aspartate--tRNA ligase (Os02g0686400), Oryza sativa [Q6ZHC3]

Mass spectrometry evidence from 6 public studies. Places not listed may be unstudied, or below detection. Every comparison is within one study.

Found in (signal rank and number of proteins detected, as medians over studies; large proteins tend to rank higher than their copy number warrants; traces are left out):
seed — no. 240 of 6000 (1 study)
leaf — no. 470 of 7500 (3 studies, 280 to 690)
seedling — no. 410 of 4200 (1 study)
shoot (Oryza sativa with Rhizoctonia solani) — no. 460 of 4300 (1 study)
cultured cells — no. 310 of 1900 (1 study)
shoot — no. 470 of 4300 (1 study)

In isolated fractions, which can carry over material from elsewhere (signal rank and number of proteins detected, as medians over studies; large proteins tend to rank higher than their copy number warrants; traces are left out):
shoot, extracellular vesicles — no. 550 of 3900 (1 study)
shoot, extracellular vesicles (Oryza sativa with Rhizoctonia solani) — no. 610 of 3300 (1 study)

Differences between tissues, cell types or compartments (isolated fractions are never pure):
seed vs leaf [Oryza sativa]: 1.7× higher (n=3)